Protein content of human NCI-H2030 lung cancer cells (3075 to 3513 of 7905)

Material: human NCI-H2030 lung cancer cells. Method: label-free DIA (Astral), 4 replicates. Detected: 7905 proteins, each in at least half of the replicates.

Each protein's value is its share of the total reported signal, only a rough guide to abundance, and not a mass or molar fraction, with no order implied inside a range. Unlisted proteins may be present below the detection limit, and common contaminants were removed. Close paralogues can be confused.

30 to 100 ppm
ALDH5A1; AP1G2; AP3S1; ARHGEF28; ARHGEF7; ARID2; ATG2A; ATL2; ATP11A; ATXN2; B3GAT3; BCAT2; BRD3; CAB39L; CALHM5; CAMK2D; CAMK2G; CCNB2; CDK9; CDKN3; CENPA; CHD8; CHMP2B; CIAO2A; COIL.
CRAT; DBT; DHRS11; DHX33; DHX37; DNMBP; DOCK6; DPAGT1; ECD; ECT2; EMC10; EXD2; EXOSC3; FAM83D; FMNL2; FUCA2; GABPA; GPHN; KCTD15; KIF16B; LARS2; LIN7A/LIN7C; LOXL2; LRRC7; LRWD1.
MAD1L1; MAP7; METTL3; MIDEAS; MRM3; MRPL40; MRPS12; MRPS17; MSRA; MTA1; MTIF2; NDUFAF2; NEU1; NT5C3B; NUFIP2; NUP43; OSBPL11; OSTF1; PATJ; PLGRKT; PLLP; PPWD1; PRKACG; PTBP3; PTPN2.
RBM15; RBM5; RMDN3; SEC16A; SEZ6L2; SH3PXD2B; SLC25A15; SLC4A2; SMCHD1; SMIM12; SUGP2; SZRD1; THOC7; TIMM21; TOR1A; TRADD; TRIP4; TRMT1L; UQCC2; USP34; VPS26B; WNK1; WRNIP1; YES1.

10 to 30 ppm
ABCD2; ABHD10; ABLIM1; ACBD3; ACTR1B; ADAM9; ADISSP; AK3; AKAP8L; ALG8; ANAPC1; ANKRD52; ANKS6; ARFGAP2; ARFGAP3; ARHGAP35; ARHGEF16; ARID1A; ARL8A.
ARMC10; ASB9; ASPSCR1; ATG7; ATP6V1F; B4GALT1; BAIAP2; BAZ2A; BCKDHA; BCL2L1; BCL2L13; BIRC6; BLOC1S5; BOLA1; BRAT1; C1D; CAPN13; CARMIL1; CARS2.
CCDC22; CCDC59; CCDC9; CCDC93; CCNH; CCNYL1; CDAN1; CDC27; CDCA8; CDK4; CDK5RAP3; CFAP298; CGN; CHAC2; CHAMP1; CHCHD4; CHMP7; CIAO2B; CISD3.
CKS2; CLCN7; CLK3; CMTM6; CNOT3; COA6; COG7; COLGALT2; COMMD1; COPE; CREB1; CRIM1; CRIPT; CSRP2; CTCF; CTDP1; CTNNAL1; DAGLB; DBR1.
DCAF7; DCAF8; DCK; DDI2; DDX51; DECR2; DGUOK; DMAC2L; DNAJB6; DNLZ; DUS2; DUSP12; EDIL3; EEA1; EED; EIF1AD; EIF2B3; EIPR1; ELP2.
ENY2; ERGIC2; ERGIC3; ESF1; EXOC2; EXOC7; EXOSC5; FAM50B; FAM83H; FBXO28; FDFT1; FIP1L1; FLAD1; FNBP1; GALNT2; GINS4; GIT1; GNAO1; GOLGA3.
GOSR1; GOSR2; GPATCH8; GPD1L; GPKOW; GRIPAP1; GTF2H2/GTF2H2C; GTF3C1; GTF3C5; GTPBP1; GTPBP6; GULP1; HARS2; HDAC3; HDAC6; HEATR3; HEATR5A; HIP1; HLCS.
HMG20A; HS2ST1; IFI35; IKBKG; INPP5K; INPPL1; JAK3; KAT7; KDM3B; KHNYN; KIF15; KIF22; KIF3A; KIN; KRI1; LCLAT1; LEO1; LHPP; LMAN2L.
LPCAT3; LRRC57; LSM14B; LUC7L; LUC7L3; LUZP1; LYRM4; LYRM7; MAGEB4; MAP4K4; MAPK14; MAPRE3; MASTL; MAVS; MCRIP1; MED18; MEPCE; METTL13; MGLL.
MINPP1; MLF2; MPHOSPH6; MPI; MPZL1; MRGBP; MRPL33; MRPL50; MRPL51; MRPL54; MYL6B; MYO5A; MYO6; MZT2B/MZT2A; N4BP1; NAA30; NACC1; NAP1L3; NBN.
NCAPD3; NCBP3; NCKIPSD; NCOR1; NDN; NDUFAF7; NDUFB9; NECAP1; NEDD4L; NELFA; NIBAN1; NMT2; NOL9; NOM1; NR2C1; NT5C; NUBP2; NUDT12; NUP54.
OCLN; OS9; OTULIN; PAAF1; PALM2AKAP2; PCCB; PCM1; PDE1A; PDPR; PI4K2A; PIH1D1; PIP5K1A/PIPSL; PM20D2; PNKD; POFUT2; POLD3; POLR1G; POLR2G; POP4.
PPIE; PPM1B; PPP1R9B; PRELID1; PRIM2; PRORP; PRPF38A; PRPSAP1; PSMG4; PTPN14; PUS1; RAB12; RAB8B; RANBP10; RANBP9; RAP1GDS1; RASSF8; RBBP5; RBIS.
RBM34; RBM41; RBMX2; RCOR1; REXO4; RIC8A; RIOX2; RNF113A; RNF214; RPP14; RRAGB/RRAGA; RRAS2; RRP8; RWDD1; SAP30BP; SARS2; SCAF4; SCEL; SCYL2.
SDSL; SEC14L2; SEC24D; SETD3; SHMT1; SIRT5; SKIC2; SLBP; SLC25A17; SLC25A20; SLC25A22; SLC35B2; SLC38A10; SLC7A11; SMPD4; SMTN; SNRNP27; SNUPN; SNX27.
SOWAHC; SPAG7; SPAG9; SPAST; SPATS2L; SPRY1; SSH3; STK10; STK3; STK38; SUPV3L1; SUSD5; SYVN1; TACC3; TANC1; TBC1D9B; TBK1; TBP/TBPL2; TCEAL9.
TDRKH; TERF2; TGFB1; THBS3; THOC5; TIMM8B; TMBIM6; TMEM30A; TMUB1; TOE1; TRABD; TRAPPC4; TRIM47; TRMT5; TRMT6; TSC22D1; TYK2; UBE3A; UBXN7.
UCKL1; URI1; USP24; USP8; VIPAS39; WAC; WASHC2C/WASHC2A; WASHC5; WDR35; WDR70; WDR74; WTAP; XPO4; YARS2; YIPF3; ZBTB1; ZC3H4.